Soluble proteins of Caenorhabditis elegans L1–L3 larvae carrying fluorescently tagged type IV collagen (rows 1–394 of 788)

Mixed L1 to L3 larvae of Caenorhabditis elegans were homogenized and extracted in a Triton X-100 buffer, and this detergent-soluble cellular fraction was kept apart from an insoluble pellet enriched in extracellular matrix. The worms carry CRISPR knock-in fusions of the two type IV collagen alpha chains of the basement membrane, EMB-9 and LET-2, to the fluorescent proteins mNeonGreen and mRuby2, with the tags swapped between two strains. Both strains are combined here.

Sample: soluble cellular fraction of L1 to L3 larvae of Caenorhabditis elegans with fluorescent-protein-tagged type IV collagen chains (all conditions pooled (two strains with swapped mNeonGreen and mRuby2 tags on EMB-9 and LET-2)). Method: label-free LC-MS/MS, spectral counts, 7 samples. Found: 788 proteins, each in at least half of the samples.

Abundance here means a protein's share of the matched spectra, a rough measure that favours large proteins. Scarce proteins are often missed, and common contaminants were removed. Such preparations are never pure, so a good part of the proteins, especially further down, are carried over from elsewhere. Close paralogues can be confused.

1. unc-54 – Myosin-4; 3.1%
2. act-1/act-3/act-2/… – Actin-1; 1.7%
3. eef-1A.1 – Elongation factor 1-alpha; 1.3%
4. eef-2 – Elongation factor 2; 1.3%
5. hsp-1 – Heat shock protein hsp-1; 1.3%
6. gdh-1 – Glutamate dehydrogenase; 1.1%
7. hsp-60 – Chaperonin homolog Hsp-60, mitochondrial; 1.1%
8. myo-2 – Myosin-2; 0.93%
9. atp-2 – ATP synthase subunit beta, mitochondrial; 0.93%
10. rps-12 – Small ribosomal subunit protein eS12; 0.92%
11. cyn-2/cyn-7 – Peptidyl-prolyl cis-trans isomerase 2; 0.9%
12. myo-3 – Myosin-3; 0.87%
13. F46H5.3 – Probable arginine kinase F46H5.3; 0.85%
14. atp-1 – ATP synthase subunit alpha, mitochondrial; 0.85%
15. unc-15 – Paramyosin; 0.82%
16. gpd-2 – Glyceraldehyde-3-phosphate dehydrogenase 2; 0.8%
17. myo-1 – Myosin-1; 0.79%
18. mdh-2 – Malate dehydrogenase, mitochondrial; 0.78%
19. ahcy-1 – Adenosylhomocysteinase; 0.74%
20. hsp-90 – Heat shock protein 90; 0.74%
21. lev-11 – Tropomyosin isoforms a/b/d/f; 0.72%
22. pdi-2 – Protein disulfide-isomerase 2; 0.64%
23. ndk-1 – Nucleoside diphosphate kinase; 0.62%
24. far-1 – Fatty-acid and retinol-binding protein 1; 0.62%
25. clik-1 – Calponin-like protein OV9M; 0.61%
26. aldo-2 – Fructose-bisphosphate aldolase 2; 0.61%
27. rplp-0 – Large ribosomal subunit protein uL10; 0.57%
28. rpl-36 – Large ribosomal subunit protein eL36; 0.56%
29. mig-6 – Papilin; 0.56%
30. mup-2 – Troponin T; 0.54%
31. rpl-8 – Large ribosomal subunit protein uL2; 0.53%
32. rpl-13 – Large ribosomal subunit protein eL13; 0.53%
33. rpl-7A – Large ribosomal subunit protein eL8; 0.52%
34. rps-0 – Small ribosomal subunit protein uS2; 0.52%
35. ftt-2 – 14-3-3-like protein 2; 0.52%
36. vig-1 – Hyaluronan/mRNA-binding protein domain-containing protein; 0.51%
37. tsn-1 – Staphylococcal nuclease domain-containing protein; 0.51%
38. rps-14 – Small ribosomal subunit protein uS11; 0.5%
39. rpl-4 – Large ribosomal subunit protein uL4; 0.5%
40. hsp-6 – Heat shock protein hsp-6; 0.49%
41. npa-1 – Nematode polyprotein allergen related, post-translationnally cleaved, the diverse 14.5 kDa cleavage products bind lipids and retinol (164.6 kD) (Npa-1); 0.49%
42. unc-87 – Protein unc-87; 0.49%
43. unc-52 – Basement membrane proteoglycan; 0.48%
44. aco-2 – Probable aconitate hydratase, mitochondrial; 0.47%
45. cts-1 – Probable citrate synthase, mitochondrial; 0.47%
46. ant-1.4 – ADP/ATP translocase; 0.46%
47. rps-21 – Small ribosomal subunit protein eS21; 0.46%
48. par-5 – 14-3-3-like protein 1; 0.45%
49. rps-2 – Small ribosomal subunit protein uS5; 0.44%
50. his-1 – Histone H4; 0.43%
51. pab-1 – Polyadenylate-binding protein; 0.43%
52. lmn-1 – Lamin-1; 0.42%
53. rpl-3 – Large ribosomal subunit protein uL3; 0.42%
54. rpl-10L – Large ribosomal subunit protein uL16; 0.42%
55. vha-8 – V-type proton ATPase subunit E; 0.41%
56. tbb-2 – Tubulin beta-2 chain; 0.41%
57. fkb-2 – peptidylprolyl isomerase; 0.4%
58. iff-2 – Eukaryotic translation initiation factor 5A-2; 0.4%
59. rps-8 – Small ribosomal subunit protein eS8; 0.4%
60. atp-5 – ATP synthase subunit d, mitochondrial; 0.4%
61. rps-11 – Small ribosomal subunit protein uS17; 0.4%
62. vha-13 – V-type proton ATPase catalytic subunit A; 0.4%
63. dnj-17 – DnaJ homolog subfamily C member 21; 0.4%
64. hsp-3 – Heat shock 70 kDa protein C; 0.4%
65. rpl-26 – Large ribosomal subunit protein uL24; 0.38%
66. eef-1G – Probable elongation factor 1-gamma; 0.38%
67. rpl-7 – Large ribosomal subunit protein uL30; 0.38%
68. rps-6 – Small ribosomal subunit protein eS6; 0.38%
69. sod-1 – Superoxide dismutase [Cu-Zn]; 0.37%
70. dpy-14 – COLlagen structural; 0.37%
71. sucl-2 – Succinate--CoA ligase; 0.37%
72. tkt-1 – transketolase; 0.36%
73. anc-1 – Nuclear anchorage protein 1; 0.36%
74. rps-19 – Small ribosomal subunit protein eS19; 0.35%
75. let-805 – Fibronectin type-III domain-containing protein; 0.35%
76. rpl-18 – Large ribosomal subunit protein eL18; 0.35%
77. vab-10 – Spectrin beta chain; 0.35%
78. rps-18 – Small ribosomal subunit protein uS13; 0.34%
79. vha-10 – Probable V-type proton ATPase subunit G; 0.34%
80. CELE_Y37E3.8 – Large ribosomal subunit protein uL15; 0.33%
81. vha-12 – V-type proton ATPase subunit B 1; 0.32%
82. rps-3 – Small ribosomal subunit protein uS3; 0.32%
83. tct-1 – Translationally-controlled tumor protein homolog; 0.32%
84. gfi-1 – ET module; 0.31%
85. rps-10 – Plectin/S10 N-terminal domain-containing protein; 0.31%
86. mlc-1/mlc-2 – Myosin regulatory light chain 1; 0.3%
87. icd-2 – Nascent polypeptide-associated complex subunit alpha; 0.3%
88. F27D4.1 – Probable electron transfer flavoprotein subunit alpha, mitochondrial; 0.3%
89. rps-15 – Small ribosomal subunit protein uS19; 0.3%
90. cyc-2.1/cyc-2.2 – Cytochrome c 2.1; 0.29%
91. rps-20 – Small ribosomal subunit protein uS10; 0.29%
92. rps-17 – Small ribosomal subunit protein eS17; 0.28%
93. spc-1 – Spectrin alpha chain; 0.28%
94. lea-1 – Plant Late Embryo Abundant (LEA) related; 0.28%
95. sams-1/sams-3/sams-5 – Probable S-adenosylmethionine synthase 1; 0.27%
96. lbp-6 – Fatty acid-binding protein homolog 6; 0.27%
97. F01G4.6 – Phosphate carrier protein, mitochondrial; 0.27%
98. cpn-3 – Calponin-homology (CH) domain-containing protein; 0.26%
99. mdh-1 – Malate dehydrogenase, cytoplasmic; 0.26%
100. rps-4 – Small ribosomal subunit protein eS4; 0.26%
101. rps-27 – Small ribosomal subunit protein eS27; 0.25%
102. CELE_R05H5.3 – protein-disulfide reductase; 0.25%
103. rps-27A – Ubiquitin-like protein 1-ribosomal protein eS31 fusion protein; 0.25%
104. rpl-5 – Large ribosomal subunit protein uL18; 0.25%
105. rpl-21 – Large ribosomal subunit protein eL21; 0.25%
106. his-11/his-41/his-48/… – Histone H2B 1; 0.25%
107. inf-1 – Eukaryotic initiation factor 4A; 0.25%
108. dim-1 – Disorganized muscle protein 1; 0.25%
109. act-5 – Actin; 0.25%
110. prdx-2 – Peroxiredoxin prdx-2; 0.25%
111. asp-6 – Aspartic protease 6; 0.24%
112. eat-6 – Sodium/potassium-transporting ATPase subunit alpha; 0.24%
113. enol-1 – Enolase; 0.24%
114. rpl-30 – Large ribosomal subunit protein eL30; 0.24%
115. pgk-1 – Probable phosphoglycerate kinase; 0.24%
116. ubq-1/ubq-2 – Polyubiquitin-A; 0.24%
117. acaa-2 – 3-ketoacyl-CoA thiolase, mitochondrial; 0.23%
118. fipr-21 – FIP (Fungus-Induced Protein) Related; 0.23%
119. pdi-3 – Protein disulfide-isomerase; 0.23%
120. atp-3 – ATP synthase subunit O, mitochondrial; 0.23%
121. rps-28 – Small ribosomal subunit protein eS28; 0.22%
122. vdac-1 – Probable voltage-dependent anion-selective channel; 0.22%
123. pdi-1 – Protein disulfide-isomerase 1; 0.22%
124. rpl-34 – Large ribosomal subunit protein eL34; 0.22%
125. rpl-35 – Large ribosomal subunit protein uL29; 0.22%
126. rpl-10a – Large ribosomal subunit protein uL1; 0.22%
127. aldo-1 – Fructose-bisphosphate aldolase 1; 0.22%
128. pck-2 – phosphoenolpyruvate carboxykinase (GTP); 0.21%
129. sucl-1 – Succinate--CoA ligase [ADP/GDP-forming] subunit alpha, mitochondrial; 0.21%
130. ifb-2 – Intermediate filament protein ifb-2; 0.21%
131. ifb-1 – Intermediate filament protein ifb-1; 0.21%
132. CELE_T19B10.2 – DUF19 domain-containing protein; 0.21%
133. rpl-23A.2 – Large ribosomal subunit protein uL23B; 0.21%
134. rps-3A – Small ribosomal subunit protein eS1; 0.2%
135. CELE_T24B8.3 – Prothymosin alpha; 0.2%
136. cdc-48.1 – Transitional endoplasmic reticulum ATPase homolog 1; 0.2%
137. lec-1 – Galectin; 0.2%
138. rpl-19 – Large ribosomal subunit protein eL19; 0.2%
139. hsp-110 – Heat shock protein 110; 0.2%
140. ogdh-1 – 2-oxoglutarate dehydrogenase, mitochondrial; 0.2%
141. ucr-1 – Cytochrome b-c1 complex subunit 1, mitochondrial; 0.19%
142. C35B1.5 – Thioredoxin domain-containing protein; 0.19%
143. asp-5 – Peptidase A1 domain-containing protein; 0.19%
144. rps-16 – Small ribosomal subunit protein uS9; 0.19%
145. crt-1 – Calreticulin; 0.19%
146. ilys-2 – Invertebrate-type lysozyme 2; 0.19%
147. rpl-18A – Large ribosomal subunit protein eL20; 0.19%
148. alh-8 – Probable methylmalonate-semialdehyde/malonate-semialdehyde dehydrogenase [acylating], mitochondrial; 0.19%
149. rbm-3.2 – RRM domain-containing protein; 0.18%
150. idh-1 – Isocitrate dehydrogenase [NADP]; 0.18%
151. unc-22 – Twitchin; 0.18%
152. sti-1 – Stress-induced-phosphoprotein 1; 0.18%
153. dld-1 – Dihydrolipoyl dehydrogenase, mitochondrial; 0.18%
154. smo-1 – Small ubiquitin-related modifier; 0.17%
155. glrx-10 – Glutaredoxin-1; 0.17%
156. icl-1 – Bifunctional glyoxylate cycle protein; 0.17%
157. CELE_ZC247.1 – 63 kDa sperm flagellar membrane protein; 0.17%
158. myo-5 – MYOsin heavy chain structural genes; 0.17%
159. rpl-12 – Large ribosomal subunit protein uL11; 0.17%
160. CELE_F49E2.5 – Nucleolar protein 16; 0.17%
161. hsp-12.2 – Heat shock protein Hsp-12.2; 0.17%
162. sca-1 – Calcium-transporting ATPase; 0.17%
163. ech-6 – Probable enoyl-CoA hydratase, mitochondrial; 0.17%
164. rpl-17 – Large ribosomal subunit protein uL22; 0.16%
165. tnt-2 – Troponin T; 0.16%
166. dao-2 – Domain of unknown function DB domain-containing protein; 0.16%
167. asb-2 – ATP synthase F(0) complex subunit B2, mitochondrial; 0.16%
168. pdi-6 – Protein disulfide-isomerase A6 homolog; 0.16%
169. fib-1 – rRNA 2'-O-methyltransferase fibrillarin; 0.16%
170. deb-1 – Vinculin; 0.16%
171. nol-58 – Nop domain-containing protein; 0.15%
172. rpl-27 – Large ribosomal subunit protein eL27; 0.15%
173. spp-5 – Saposin B-type domain-containing protein; 0.15%
174. rpl-28 – Large ribosomal subunit protein eL28; 0.15%
175. rps-13 – Small ribosomal subunit protein uS15; 0.15%
176. gta-1 – Probable 4-aminobutyrate aminotransferase, mitochondrial; 0.15%
177. acdh-1 – Short/branched chain specific acyl-CoA dehydrogenase, mitochondrial; 0.15%
178. cpr-5 – Cathepsin B-like cysteine proteinase 5; 0.15%
179. CELE_T23E7.2 – Fibronectin type-III domain-containing protein; 0.15%
180. gtbp-1 – Ras GTPase-activating protein-binding protein gtbp-1; 0.14%
181. rpl-6 – Large ribosomal subunit protein eL6; 0.14%
182. rpl-11.2 – Large ribosomal subunit protein uL5B; 0.14%
183. eef-1B.2 – Probable elongation factor 1-beta/1-delta 2; 0.14%
184. rpl-24 – Large ribosomal subunit protein eL24; 0.14%
185. pat-12 – Protein pat-12; 0.13%
186. alh-1 – Aldehyde dehydrogenase domain-containing protein; 0.13%
187. mel-32 – Serine hydroxymethyltransferase; 0.13%
188. rpl-13A – Large ribosomal subunit protein uL13; 0.13%
189. cct-2 – T-complex protein 1 subunit beta; 0.13%
190. C07D8.6 – NADP-dependent oxidoreductase domain-containing protein; 0.13%
191. egl-45 – Eukaryotic translation initiation factor 3 subunit A; 0.13%
192. rps-26 – Small ribosomal subunit protein eS26; 0.13%
193. CELE_Y22D7AL.10 – 10 kDa heat shock protein, mitochondrial; 0.13%
194. hmg-1.1 – HMG box domain-containing protein; 0.13%
195. sqd-1 – RRM domain-containing protein; 0.13%
196. unc-44 – AO66 ankyrin; 0.13%
197. phb-1 – Mitochondrial prohibitin complex protein 1; 0.13%
198. CELE_Y71F9AL.9 – CUE domain-containing protein; 0.12%
199. dlat-1 – Dihydrolipoyllysine-residue acetyltransferase component of pyruvate dehydrogenase complex, mitochondrial; 0.12%
200. his-24 – Histone 24; 0.12%
201. enpl-1 – Endoplasmin homolog; 0.12%
202. ketn-1 – Kettin homolog; 0.12%
203. rps-5 – Small ribosomal subunit protein uS7; 0.12%
204. rpl-32 – 60S ribosomal protein L32; 0.12%
205. rsp-3 – Probable splicing factor, arginine/serine-rich 3; 0.12%
206. chdp-1 – Calponin homology domain-containing protein; 0.12%
207. C15H9.9 – Protein sleepless; 0.12%
208. attf-2 – AT hook Transcription Factor family; 0.12%
209. calu-1 – Calumenin-like protein; 0.12%
210. clik-2 – Calponin-like protein clik-2; 0.12%
211. rack-1 – Small ribosomal subunit protein RACK1; 0.12%
212. pck-1 – phosphoenolpyruvate carboxykinase (GTP); 0.11%
213. lam-2 – Laminin-like protein lam-2; 0.11%
214. fln-1 – Calponin-homology (CH) domain-containing protein; 0.11%
215. gpb-1 – Guanine nucleotide-binding protein subunit beta-1; 0.11%
216. his-2/his-71 – Histone H3; 0.11%
217. lpd-5 – NADH dehydrogenase [ubiquinone] iron-sulfur protein 4, mitochondrial; 0.11%
218. rmd-2 – TPR_REGION domain-containing protein; 0.11%
219. hpd-1 – 4-hydroxyphenylpyruvate dioxygenase; 0.11%
220. daf-22 – Non-specific lipid-transfer protein-like 2; 0.11%
221. pcca-1 – Propionyl-CoA carboxylase alpha chain, mitochondrial; 0.11%
222. unc-70 – Spectrin beta chain; 0.11%
223. icd-1 – Transcription factor BTF3 homolog; 0.11%
224. hmg-11 – HMG; 0.11%
225. mup-4 – Transmembrane matrix receptor MUP-4; 0.11%
226. ssb-1 – Lupus La protein; 0.11%
227. tpi-1 – Triosephosphate isomerase; 0.11%
228. tald-1 – Transaldolase; 0.11%
229. epi-1 – Laminin-like protein epi-1; 0.11%
230. gpx-2 – Glutathione peroxidase 2; 0.11%
231. col-165 – Nematode cuticle collagen N-terminal domain-containing protein; 0.1%
232. ttr-2 – Transthyretin-like protein 2; 0.1%
233. CELE_R06C1.4 – RRM domain-containing protein; 0.1%
234. mbf-1 – HTH cro/C1-type domain-containing protein; 0.1%
235. ctsa-2 – Carboxypeptidase; 0.1%
236. aco-1 – Cytoplasmic aconitate hydratase; 0.1%
237. fasn-1 – Fatty acid synthase; 0.1%
238. cey-4 – CSD domain-containing protein; 0.1%
239. pfn-1 – Profilin-1; 0.1%
240. mlp-1 – Cysteine-rich protein 1; 0.1%
241. kin-2 – cAMP-dependent protein kinase regulatory subunit; 0.1%
242. vha-15 – Probable V-type proton ATPase subunit H 2; 0.098%
243. dhs-28 – SCP2 domain-containing protein; 0.096%
244. T28D9.1 – Uncharacterized protein T28D9.1; 0.095%
245. cyn-1 – Peptidyl-prolyl cis-trans isomerase 1; 0.095%
246. tufm-1 – Elongation factor Tu, mitochondrial; 0.095%
247. pyp-1 – Inorganic pyrophosphatase 1; 0.095%
248. cpr-9 – Peptidase C1A papain C-terminal domain-containing protein; 0.094%
249. ttn-1 – Titin homolog; 0.094%
250. sqt-3 – Cuticle collagen 1; 0.093%
251. F33H2.3 – Acidic leucine-rich nuclear phosphoprotein 32-related protein 1; 0.093%
252. cisd-3.2 – Iron-binding zinc finger CDGSH type domain-containing protein; 0.092%
253. cey-1 – CSD domain-containing protein; 0.092%
254. cyn-3 – Peptidyl-prolyl cis-trans isomerase 3; 0.092%
255. sdha-1 – Succinate dehydrogenase [ubiquinone] flavoprotein subunit, mitochondrial; 0.092%
256. cpr-6 – Cathepsin B-like cysteine proteinase 6; 0.09%
257. vha-14 – V-type proton ATPase subunit D; 0.09%
258. nduf-11 – Complex I-B14.7; 0.09%
259. phb-2 – Mitochondrial prohibitin complex protein 2; 0.09%
260. hip-1 – STI1 domain-containing protein; 0.09%
261. asp-1 – Aspartic protease 1; 0.09%
262. rpl-22 – Large ribosomal subunit protein eL22; 0.09%
263. frm-1 – Moesin/ezrin/radixin homolog 1; 0.089%
264. ran-1 – GTP-binding nuclear protein ran-1; 0.089%
265. adk-1 – Adenosine kinase; 0.089%
266. acer-1 – Acetyl-CoA hydrolase; 0.088%
267. CELE_Y69E1A.5 – Phosphatidylethanolamine-binding protein; 0.087%
268. ech-1.1 – Trifunctional enzyme subunit alpha, mitochondrial; 0.087%
269. rpl-36A – Large ribosomal subunit protein eL42; 0.087%
270. rpl-23 – Large ribosomal subunit protein uL14; 0.087%
271. lam-1 – Laminin subunit beta-1; 0.087%
272. mlc-3 – Myosin, essential light chain; 0.086%
273. ttr-16 – Transthyretin-like protein 16; 0.085%
274. F53E2.2 – Actin-depolymerizing factor 1, isoforms a/b; 0.085%
275. ZK1307.1 – Uncharacterized protein ZK1307.1; 0.085%
276. pqn-22 – Zasp-like motif domain-containing protein; 0.084%
277. CELE_Y69A2AR.18 – ATP synthase subunit gamma, mitochondrial; 0.083%
278. nep-17 – Peptidase_M13_N domain-containing protein; 0.083%
279. acdh-7 – Medium-chain specific acyl-CoA dehydrogenase, mitochondrial; 0.083%
280. prdx-3 – Probable peroxiredoxin prdx-3; 0.083%
281. ifa-4/ifa-1/ifd-2 – Intermediate filament protein ifa-4; 0.083%
282. got-1.2 – Aspartate aminotransferase, cytoplasmic; 0.082%
283. rpl-14 – Large ribosomal subunit protein eL14; 0.082%
284. fum-1 – Probable fumarate hydratase, mitochondrial; 0.082%
285. pdhb-1 – Pyruvate dehydrogenase E1 component subunit beta, mitochondrial; 0.081%
286. CELE_T02H6.11 – Cytochrome b-c1 complex subunit 7; 0.081%
287. nduf-5 – NADH dehydrogenase [ubiquinone] iron-sulfur protein 5; 0.077%
288. nex-1 – Annexin; 0.077%
289. dpy-17 – Cuticle collagen dpy-17; 0.077%
290. ola-1 – Obg-like ATPase 1; 0.076%
291. CELE_Y37E3.17 – Dimethylglycine dehydrogenase, mitochondrial; 0.076%
292. kat-1 – Acetyl-CoA acetyltransferase homolog, mitochondrial; 0.076%
293. rps-9 – Small ribosomal subunit protein uS4; 0.076%
294. ndua-7 – NADH dehydrogenase [ubiquinone] 1 alpha subcomplex subunit 7; 0.075%
295. nuo-5 – NADH-ubiquinone oxidoreductase 75 kDa subunit, mitochondrial; 0.074%
296. mlt-11 – Papilin; 0.074%
297. dpyd-1 – Dihydropyrimidine dehydrogenase [NADP(+)]; 0.074%
298. ddx-17 – RNA helicase; 0.074%
299. CELE_Y43F8B.1 – Prion-like-(Q/N-rich)-domain-bearing protein; 0.074%
300. atad-3 – ATPase family AAA domain-containing protein 3; 0.073%
301. C32F10.8 – alanine transaminase; 0.073%
302. CELE_T21B6.3 – Apple domain-containing protein; 0.073%
303. sgt-1 – SGTA homodimerisation domain-containing protein; 0.073%
304. nap-1 – Nucleosome assembly protein 1-like 1; 0.072%
305. ndub-6 – NADH dehydrogenase [ubiquinone] 1 beta subcomplex subunit 6; 0.072%
306. cct-8 – T-complex protein 1 subunit theta; 0.072%
307. nol-56 – Nucleolar protein 56; 0.07%
308. rps-24 – Small ribosomal subunit protein eS24; 0.07%
309. lfi-1 – Rootletin-like coiled-coil domain-containing protein; 0.07%
310. ndua-8 – NADH dehydrogenase [ubiquinone] 1 alpha subcomplex subunit 8; 0.07%
311. cct-3 – T-complex protein 1 subunit gamma; 0.07%
312. tba-7 – Tubulin alpha chain; 0.069%
313. gln-3 – glutamine synthetase; 0.069%
314. dur-1 – Dauer Up-Regulated; 0.069%
315. nkb-1 – Sodium/potassium-transporting ATPase subunit beta-1; 0.069%
316. CELE_F44E5.1 – ATP synthase subunit e, mitochondrial; 0.068%
317. hpo-18 – ATP synthase subunit epsilon, mitochondrial; 0.068%
318. gpi-1 – Glucose-6-phosphate isomerase; 0.067%
319. chc-1 – Probable clathrin heavy chain 1; 0.067%
320. rpl-35A – Large ribosomal subunit protein eL33; 0.067%
321. F09E5.3 – Putative deoxyribose-phosphate aldolase; 0.067%
322. maoc-1 – MaoC-like domain-containing protein; 0.067%
323. ccg-1 – Conserved Cysteine/Glycine domain protein; 0.065%
324. sars-1 – Probable serine--tRNA ligase, cytoplasmic; 0.064%
325. rol-8 – Cuticle collagen 6; 0.064%
326. cct-5 – T-complex protein 1 subunit epsilon; 0.064%
327. ndua-2 – NADH dehydrogenase [ubiquinone] 1 alpha subcomplex subunit 2; 0.064%
328. hphd-1 – Hydroxyacid-oxoacid transhydrogenase, mitochondrial; 0.064%
329. hrpa-1 – Heterogeneous nuclear ribonucleoprotein A1; 0.064%
330. cyc-1 – Cytochrome c domain-containing protein; 0.064%
331. asg-2 – Probable ATP synthase subunit g 2, mitochondrial; 0.063%
332. mca-3 – Calcium-transporting ATPase; 0.063%
333. immt-1 – MICOS complex subunit MIC60-1; 0.062%
334. let-754 – Adenylate kinase; 0.061%
335. cpr-1 – Gut-specific cysteine proteinase; 0.059%
336. C32D5.8 – protein-disulfide reductase; 0.059%
337. larp-1 – La-related protein 1; 0.058%
338. eif-3.C – Eukaryotic translation initiation factor 3 subunit C; 0.057%
339. sqt-1 – Cuticle collagen sqt-1; 0.057%
340. CELE_T25C12.3 – C-type LECtin; 0.056%
341. unc-27 – Troponin I 2; 0.056%
342. nog-1 – Nucleolar GTP-binding protein 1; 0.056%
343. tba-2/tba-8 – Tubulin alpha-2 chain; 0.056%
344. pccb-1 – Propionyl-CoA carboxylase beta chain, mitochondrial; 0.056%
345. CELE_ZC373.2 – Secreted protein; 0.055%
346. pdha-1 – Probable pyruvate dehydrogenase E1 component subunit alpha, mitochondrial; 0.055%
347. grl-16 – Ground-like domain-containing protein; 0.055%
348. kars-1 – Lysine--tRNA ligase; 0.055%
349. noah-1 – NOmpA Homolog (Drosophila nompA: no mechanoreceptor potential A); 0.053%
350. ril-1 – RNAi-Induced Longevity; 0.053%
351. acdh-10 – Probable medium-chain specific acyl-CoA dehydrogenase 10, mitochondrial; 0.053%
352. dkc-1 – Putative H/ACA ribonucleoprotein complex subunit 4; 0.053%
353. F09B12.3 – Putative phospholipase B-like 2; 0.052%
354. cct-1 – T-complex protein 1 subunit alpha; 0.052%
355. col-117 – COLlagen structural; 0.052%
356. rps-29 – Small ribosomal subunit protein uS14; 0.051%
357. rps-25 – Small ribosomal subunit protein eS25; 0.05%
358. pars-1 – proline--tRNA ligase; 0.05%
359. eif-2gamma – protein-synthesizing GTPase; 0.05%
360. tppp-1 – Tubulin polymerization-promoting protein homolog; 0.05%
361. sup-26 – RRM domain-containing protein; 0.05%
362. dhs-25 – Estradiol 17-beta-dehydrogenase 8; 0.05%
363. ost-1 – SPARC; 0.049%
364. ajm-1 – Apical junction molecule ajm-1; 0.049%
365. bub-3 – Mitotic checkpoint protein bub-3; 0.049%
366. imb-3 – Importin N-terminal domain-containing protein; 0.048%
367. cct-7 – T-complex protein 1 subunit eta; 0.048%
368. fubl-2 – K Homology domain-containing protein; 0.048%
369. CELE_K08D12.3 – CCHC-type domain-containing protein; 0.048%
370. C49F8.3 – Domain of unknown function DB domain-containing protein; 0.048%
371. C05C10.3 – Probable succinyl-CoA:3-ketoacid coenzyme A transferase, mitochondrial; 0.048%
372. pyk-1 – Pyruvate kinase; 0.048%
373. nduf-6 – Probable NADH dehydrogenase [ubiquinone] iron-sulfur protein 6, mitochondrial; 0.048%
374. rps-23 – Small ribosomal subunit protein uS12; 0.048%
375. lbp-5 – Fatty acid-binding protein homolog 5; 0.047%
376. CELE_F42A10.5 – Protein CDV3 homolog; 0.047%
377. rbm-3.1 – RRM domain-containing protein; 0.046%
378. nrfl-1 – Na(+)/H(+) exchange regulatory cofactor-like protein nrfl-1; 0.046%
379. CELE_T09B4.5 – Uncharacterized protein; 0.046%
380. ndub-10 – NADH dehydrogenase [ubiquinone] 1 beta subcomplex subunit 10; 0.046%
381. isp-1 – Cytochrome b-c1 complex subunit Rieske, mitochondrial; 0.045%
382. rsp-2 – Probable splicing factor, arginine/serine-rich 2; 0.045%
383. uba-1 – E1 ubiquitin-activating enzyme; 0.045%
384. grd-10 – Ground-like domain-containing protein; 0.045%
385. hrpr-1 – RRM domain-containing protein; 0.045%
386. rsp-1 – Probable splicing factor, arginine/serine-rich 1; 0.045%
387. cpl-1 – Cathepsin L-like; 0.045%
388. C16A3.5 – NADH dehydrogenase [ubiquinone] 1 beta subcomplex subunit 9; 0.045%
389. clec-63 – C-type LECtin; 0.045%
390. snb-1 – Synaptobrevin-1; 0.045%
391. CELE_T02G5.7 – Acetyl-CoA C-acetyltransferase; 0.044%
392. gei-15 – GEX Interacting protein; 0.044%
393. tln-1 – Talin central domain-containing protein; 0.044%
394. rpl-15 – Large ribosomal subunit protein eL15; 0.044%

Muscle proteins are prominent near the top of the list: the myosin heavy chain UNC-54 along with MYO-3, paramyosin (UNC-15), tropomyosin (LEV-11) and troponin T (MUP-2), while the pharyngeal myosin MYO-2 is also prominent. Actin, translation factors, chaperones, mitochondrial enzymes and ribosomal proteins are interspersed with them and continue below. The basement membrane proteins papilin (MIG-6) and perlecan (UNC-52) are also extracted into this soluble fraction.